## GNPDA2, Glucosamine-6-phosphate deaminase 2 in Homo sapiens (entries 1 to 239 of 479)

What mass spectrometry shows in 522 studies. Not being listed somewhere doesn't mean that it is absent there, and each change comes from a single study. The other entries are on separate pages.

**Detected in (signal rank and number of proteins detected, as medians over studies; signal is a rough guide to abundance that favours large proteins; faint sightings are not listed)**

- 2-cell embryo: #79 of 6100 (1 study)
- germinal vesicle oocytes: #91 of 6000 (1 study)
- oocytes: #80 of 1900 (1 study)
- blastocyst: #290 of 5800 (1 study)
- medulla oblongata: #310 of 2900 (1 study)
- thoracic aorta: #750 of 6800 (1 study)
- seminal vesicle: #400 of 1800 (1 study)
- anterior lens capsule: #770 of 5500 (1 study)
- occipital cortex: #640 of 3800 (1 study)
- parietal cortex: #780 of 3700 (1 study)
- seminal plasma: #360 of 780 (1 study)
- appendix: #640 of 2000 (1 study)
- anus: #730 of 2600 (1 study)
- articular chondrocytes: #1300 of 7200 (1 study)
- PC-3 and PC-3M cells: #770 of 2600 (1 study)
- endometrium: #950 of 4000 (1 study)
- SW1463 cells: #1500 of 8600 (1 study)
- temporal lobe: #1000 of 3800 (1 study)
- Huh1 cells: #1300 of 5900 (2 studies, 580 to 2000)
- myocardium: #1300 of 6000 (1 study)
- visceral adipose tissue: #690 of 1600 (1 study)
- semen: #740 of 1800 (1 study)
- imBMEP-A cells: #1100 of 3500 (1 study)
- SaOS-2 cells: #1600 of 7000 (1 study)
- stratum corneum: #1100 of 3500 (1 study)
- brain organoids (Homo sapiens with Oropouche virus): #1400 of 5200 (1 study)
- C-33 A cells: #730 of 1400 (1 study)
- ovary: #1200 of 3600 (2 studies, 520 to 1900)
- synovial fibroblasts: #1500 of 6000 (1 study)
- BJ fibroblasts: #1000 of 2500 (1 study)
- cartilage chondrocytes: #1100 of 3100 (1 study)
- gingival fibroblasts (Homo sapiens with Human alphaherpesvirus 1): #1500 of 5200 (1 study)
- H1299 cells: #1800 of 7300 (3 studies, 1200 to 2400)
- thyroid: #980 of 2200 (1 study)
- white matter: #1500 of 5200 (2 studies, 1200 to 1900)
- dental pulp stem cells: #1400 of 4400 (1 study)
- kidney tubular epithelial cells: #2100 of 9200 (1 study)
- pancreatic β-like cell spheroids: #1000 of 2400 (1 study)
- frontal cortex: #1400 of 3900 (4 studies, 580 to 2300)
- sperm: #1100 of 2300 (7 studies, 800 to 4000)
- cardiac fibroblasts: #1400 of 3900 (1 study)
- iPSC-derived midbrain dopaminergic neurons: #1900 of 6800 (2 studies, 730 to 3100)
- dermal interstitial fluid: #840 of 1300 (1 study)
- OPM-2 cells: #2100 of 8100 (1 study)
- placenta: #1200 of 2500 (1 study)
- hippocampus: #1500 of 4100 (1 study)
- cerebellum: #1500 of 3700 (5 studies, 910 to 2100)
- olfactory neuroepithelial cells: #1300 of 2900 (1 study)
- testis: #1900 of 5700 (1 study)
- tear fluid: #1400 of 3100 (4 studies, 1100 to 1600)
- cholangiocytes: #2200 of 7500 (1 study)
- brain: #1700 of 4900 (4 studies, 940 to 2800)
- iris: #1300 of 2800 (1 study)
- glioma stem cells: #2100 of 7000 (3 studies, 360 to 3000)
- mitral valve: #1400 of 3000 (1 study)
- A549 cells (Homo sapiens with Influenza B virus): #1900 of 5300 (1 study)
- ventricular zone: #1300 of 2600 (1 study)
- left atrium: #1900 of 5300 (1 study)
- thyroid gland: #1600 of 4000 (1 study)
- bone marrow stromal cells: #1000 of 1600 (1 study)
- differentiated neural progenitor cells: #2000 of 5900 (1 study)
- aortic valve: #1600 of 3800 (1 study)
- aortic endothelial cells: #2400 of 8600 (1 study)
- blood platelets: #1700 of 4100 (1 study)
- SGBS preadipocytes: #1300 of 2600 (1 study)
- adrenal gland: #2100 of 6300 (3 studies, 1200 to 3300)
- brainstem: #1700 of 4000 (1 study)
- SK-MEL-147 cells: #2400 of 8000 (1 study)
- bone marrow mesenchymal stromal cells: #1900 of 4800 (2 studies, 1600 to 2100)
- dorsolateral prefrontal cortex: #1400 of 2800 (1 study)
- retina: #1700 of 4100 (2 studies, 1200 to 2300)
- pericytes: #2200 of 6500 (1 study)
- femoral artery: #1600 of 3600 (1 study)
- dermal fibroblasts: #2000 of 5300 (6 studies, 1500 to 3500)
- HMy2.C1R cells: #2400 of 7700 (1 study)
- adipocytes: #1700 of 3700 (2 studies, 1600 to 1800)
- HT-1080 cells: #2000 of 5000 (3 studies, 1400 to 3300)
- LNCaP cells: #2200 of 6400 (4 studies, 1500 to 4100)
- chronic lymphocytic leukemia cells: #1800 of 4000 (2 studies, 1300 to 2200)
- NCI-H929 cells: #2600 of 8500 (1 study)
- U2OS cells: #2300 of 6400 (15 studies, middle half 1800 to 3200)
- BT40 cells: #1900 of 4600 (1 study)
- heart: #1600 of 3100 (2 studies, 500 to 2700)
- dentate gyrus: #2000 of 4900 (1 study)
- umbilical vein endothelial cells: #2200 of 5900 (3 studies, 1100 to 3500)
- Ishikawa cells: #2100 of 5400 (2 studies, 1800 to 2300)
- cortical plate: #1500 of 2600 (1 study)
- skin fibroblasts: #1900 of 4400 (5 studies, 1200 to 2200)
- premotor cortex: #1800 of 3700 (1 study)
- HFFF-TERT fibroblasts (Homo sapiens with Human betaherpesvirus 5): #2600 of 7800 (1 study)
- placenta barrier model: #2500 of 7000 (1 study)
- prostate tumor orthograft (Homo sapiens with Mus musculus): #1500 of 2700 (1 study)
- BLM cells: #2600 of 7700 (1 study)
- MM.1S cells: #2500 of 6800 (5 studies, 910 to 3300)
- organotypic epidermis: #2400 of 6700 (1 study)
- skin organoid epidermis: #2500 of 7100 (1 study)
- stem cell-derived cardiomyocyte aggregates: #1900 of 4000 (1 study)
- choroid plexus organoids: #2400 of 6300 (1 study)
- cerebral cortex: #2300 of 5600 (3 studies, 2000 to 2600)
- lung endothelial cells: #2800 of 8500 (1 study)
- keratinocytes: #2000 of 4100 (2 studies, 1700 to 2200)
- pancreatic tumor: #2800 of 8200 (2 studies, 2700 to 2800)
- SUM159PT cells: #2400 of 6000 (4 studies, 960 to 3900)
- skeletal muscle myotubes: #1800 of 3400 (2 studies, 1700 to 1900)
- myospheres: #1600 of 2500 (1 study)
- memory T cells: #2300 of 5500 (1 study)
- cardiac endothelial cells: #2900 of 8400 (1 study)
- entorhinal cortex: #2200 of 4800 (1 study)
- lung tumor: #2400 of 5900 (2 studies, 2100 to 2700)
- liver endothelial cells: #2900 of 8400 (1 study)
- bone marrow mesenchymal progenitor cells: #1900 of 3500 (1 study)
- N/TERT keratinocytes: #2200 of 4700 (1 study)
- meningioma: #1500 of 2100 (1 study)
- temporal artery: #2100 of 4200 (1 study)
- SK-MEL-2 cells: #2600 of 6600 (1 study)
- pleura: #2400 of 5500 (1 study)
- brown adipocytes: #1800 of 3100 (1 study)
- right atrium: #2300 of 5200 (2 studies, 1800 to 2900)
- NCI-H1568 cells: #2700 of 7200 (1 study)
- blood outgrowth endothelial cells: #3000 of 8300 (1 study)
- colon: #2200 of 4600 (2 studies, 610 to 3800)
- lung: #3100 of 8800 (3 studies, 2700 to 4600)
- brain microvascular endothelial cells: #2200 of 4500 (4 studies, 1700 to 5200)
- epidermis of skin equivalent: #2000 of 3700 (1 study)
- hTERT RPE-1 cells: #2800 of 7100 (3 studies, 1900 to 3900)
- ES-2 cells: #2300 of 4800 (1 study)
- kidney endothelial cells: #3100 of 8500 (1 study)
- myoblasts: #1900 of 3400 (1 study)
- NB1 cells: #3000 of 8300 (2 studies, 1900 to 4200)
- IMR-90 cells: #2900 of 7500 (1 study)
- olfactory bulb: #1800 of 3000 (2 studies)
- brain endothelial cells: #3100 of 8500 (1 study)
- U-87 MG cells: #3000 of 7900 (2 studies, 2600 to 3400)
- A673 cells: #2600 of 5900 (2 studies, 2200 to 3000)
- prostate cancer cells: #3300 of 9600 (1 study)
- myoblasts (Homo sapiens with Zika virus): #2000 of 3300 (1 study)
- Panc 10.05 cells: #2500 of 5500 (1 study)
- MRC-5 cells: #2600 of 5900 (1 study)
- EA.hy926 cells: #3000 of 7900 (2 studies, 2900 to 3200)
- prefrontal cortex: #2400 of 5100 (2 studies, 1100 to 3800)
- uterine fluid: #1700 of 2400 (1 study)
- HLE-B3 cells: #2300 of 4600 (1 study)
- iPSC-derived retinal pigment epithelium: #3000 of 7600 (1 study)
- HCT116 cells: #2800 of 6500 (18 studies, middle half 2200 to 3800)
- iPSC-derived endothelial cells: #2800 of 6700 (1 study)
- TT cells: #3100 of 8100 (1 study)
- cortical organoids: #2400 of 4900 (3 studies, 2000 to 2800)
- ovarian tumor: #3000 of 7700 (2 studies, 2900 to 3100)
- cancer-associated fibroblasts: #2800 of 6700 (2 studies, 2200 to 3500)
- paraganglioma: #2000 of 3500 (1 study)
- peripheral blood mononuclear cells: #2800 of 6300 (3 studies, 2500 to 4100)
- MRC-5 cells (Homo sapiens with Simian adenovirus Y25 with Severe acute respiratory syndrome coronavirus 2): #2700 of 5900 (1 study)
- PC-3 cells: #2900 of 6900 (7 studies, 1400 to 4600)
- CD8+ T cell clones: #1900 of 2800 (1 study)
- OV81.2 cells: #3000 of 7200 (1 study)
- myotubes: #2500 of 4800 (1 study)
- left ventricle: #2600 of 5600 (4 studies, 2100 to 3100)
- LM2 cells: #3000 of 7400 (1 study)
- high-grade glioma: #2400 of 4600 (1 study)
- HUVEC: #2900 of 6500 (5 studies, 2300 to 4300)
- naive T cells: #2600 of 5400 (1 study)
- LP-1 cells: #3200 of 8100 (1 study)
- cultured adipocytes: #2800 of 6000 (1 study)
- GAMG cells: #3000 of 7000 (2 studies, 1900 to 4100)
- coronary artery smooth muscle cells: #2300 of 3800 (1 study)
- Ewing sarcoma xenograft tumors (Homo sapiens with Mus musculus): #2700 of 5600 (1 study)
- skin: #2400 of 4200 (6 studies, 360 to 3200)
- breast: #3100 of 7300 (1 study)
- colorectal tumor: #3700 of 10000 (1 study)
- pancreatic islets: #2800 of 5800 (2 studies, 2600 to 3000)
- meibomian gland carcinoma cells: #2300 of 3800 (1 study)
- bone marrow mesenchymal stem cells: #2500 of 4400 (2 studies, 750 to 4200)
- pericytes (Homo sapiens with Human immunodeficiency virus 1 with Severe acute respiratory syndrome coronavirus 2): #3000 of 6500 (1 study)
- NCI-H660 cells: #3600 of 9500 (1 study)
- CD3+ T cells: #2100 of 3100 (1 study)
- LNCaP AI cells: #3100 of 6700 (1 study)
- AML cells: #2800 of 5700 (2 studies, 2400 to 3300)
- HCCLM3 cells: #2900 of 5800 (1 study)
- coronary artery endothelial cells: #2100 of 3100 (1 study)
- kidney organoids: #2400 of 4200 (1 study)
- KM12SM cells: #3100 of 6700 (1 study)
- K029A cells: #3000 of 6300 (1 study)
- glioblastoma cells: #3200 of 7200 (3 studies, 2400 to 4400)
- MelJuSo cells: #3100 of 6700 (1 study)
- retinal pigment epithelium: #3200 of 7100 (1 study)
- mammary epithelial and breast cancer cell lines: #2500 of 4300 (1 study)
- A2780 cells: #3300 of 7300 (3 studies, 2900 to 4800)
- NCI-H1975 cells: #3400 of 7900 (1 study)
- subcutaneous adipose tissue: #2300 of 3600 (2 studies, 830 to 3900)
- SW48 cells: #2300 of 3400 (1 study)
- COR-L24 cells: #3600 of 8500 (1 study)
- A375R cells: #2900 of 5600 (1 study)
- skeletal muscle: #2600 of 4200 (3 studies, 920 to 3100)
- olfactory mucosa: #2300 of 3300 (1 study)
- carotid atherosclerotic plaque: #2600 of 4400 (1 study)
- pericytes (Homo sapiens with Severe acute respiratory syndrome coronavirus 2): #3200 of 6500 (1 study)
- nasal mucosa: #2500 of 4000 (1 study)
- patient-derived glioblastoma cells: #2500 of 4100 (1 study)
- AC16 cells: #3200 of 6500 (2 studies, 3000 to 3500)
- MEG-01 cells: #3400 of 7300 (2 studies, 3000 to 3900)
- KM12C cells: #3300 of 6800 (1 study)
- SH-SY5Y cells: #3800 of 8900 (6 studies, 2400 to 5000)
- KGN cells: #2600 of 4100 (1 study)
- astrocytes: #2800 of 4800 (2 studies, 1700 to 3900)
- medulloblastoma: #3600 of 7700 (2 studies, 2400 to 4700)
- kidney cortex: #3200 of 6200 (1 study)
- synovial membrane: #3400 of 7000 (1 study)
- DLD-1 cells: #3600 of 7800 (4 studies, 3200 to 4400)
- pheochromocytoma cells: #2500 of 3600 (1 study)
- occipital artery: #2700 of 4200 (1 study)
- HEL cells: #3100 of 5500 (1 study)
- cultured breast cell line: #3400 of 6900 (1 study)
- endothelial colony forming cells: #3800 of 8300 (1 study)
- skin-derived mast cells: #2600 of 4100 (1 study)
- HFFF2 cells (Homo sapiens with Human betaherpesvirus 5): #3400 of 6800 (1 study)
- GP2d cells: #3300 of 6200 (1 study)
- hippocampal graft (Homo sapiens with Mus musculus): #3600 of 7600 (1 study)
- iPSC-derived dopaminergic neurons: #3900 of 8800 (1 study)
- RKO cells: #3600 of 7100 (4 studies, 1400 to 4900)
- HFFF-TERT fibroblasts (Homo sapiens with human cytomegalovirus): #3600 of 7300 (1 study)
- colon cancer cells: #3300 of 6100 (1 study)
- OVCAR-3 cells: #4000 of 8700 (2 studies, 3200 to 4700)
- mammary xenograft tumor (Homo sapiens with Mus musculus): #3900 of 8300 (1 study)
- EGI-1 cells: #3300 of 5800 (1 study)
- MCF10A cells: #3700 of 7300 (4 studies, 3000 to 4200)
- JJN-3 cells: #4000 of 8400 (1 study)
- HCC1937 cells: #2700 of 4100 (1 study)
- A375 cells: #3400 of 6200 (9 studies, middle half 3300 to 4000)
- BJ-5ta cells: #3500 of 6400 (1 study)
- substantia nigra: #3100 of 5200 (1 study)
- iPSC-derived astrocytes: #3600 of 6900 (3 studies, 2900 to 4000)
- melanoma: #3700 of 7400 (2 studies, 3500 to 4000)
- MDA-MB-468 cells: #4600 of 11000 (1 study)
- mesenchymal stem cells: #3200 of 5400 (2 studies, 1800 to 4700)
- BT-549 cells: #3800 of 7200 (2 studies, 3500 to 4000)
- fibroblasts (Homo sapiens with Murine respirovirus): #3800 of 7300 (1 study)
- renal proximal tubular epithelial cells (Homo sapiens with BK polyomavirus): #3600 of 6400 (1 study)
- iPSC-derived cortical neurons: #3000 of 4600 (1 study)
- esophagus: #3500 of 6000 (1 study)